Ribosomal protein l34-like protein (CTHT_0071430) in Chaetomium thermophilum

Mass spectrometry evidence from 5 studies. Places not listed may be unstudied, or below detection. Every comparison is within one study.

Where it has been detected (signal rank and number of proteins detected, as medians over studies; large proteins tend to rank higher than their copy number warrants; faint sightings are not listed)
* cultured cells: no. 73 of 5000 (1 study)
* mycelium: no. 1000 of 3700 (1 study)

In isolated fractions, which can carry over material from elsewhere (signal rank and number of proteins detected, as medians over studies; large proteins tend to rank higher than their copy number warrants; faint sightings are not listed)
* cultured cells, high-molecular-weight SEC fractions: no. 120 of 3000 (1 study)

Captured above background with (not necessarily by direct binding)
* Naa15 pull-down vs untagged wild-type control — IgG-Sepharose TAP pull-outs from mycelium of Chaetomium thermophilum — 2.3x (n=3)
* SND3-TwinStrep/CCDC47-FLAG pull-down vs wild-type control pull-down — anti-FLAG pull-downs from Chaetomium thermophilum membranes — 3.4x (n=4)
* SND3-TwinStrep/CCDC47-FLAG pull-down vs wild-type control pull-down, both in the ribosome-pellet fraction — ribosome-pellet fraction of anti-FLAG pull-downs from Chaetomium thermophilum membranes — 2.2x (n=4)